## Eudesmin

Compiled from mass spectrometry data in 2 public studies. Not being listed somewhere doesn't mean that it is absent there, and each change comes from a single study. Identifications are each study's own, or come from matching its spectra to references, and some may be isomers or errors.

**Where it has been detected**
• plant tissue (Albizia julibrissin) [1 study]
• honey (Apis mellifera) [1 study]
• plant tissue (Quercus aliena) [1 study]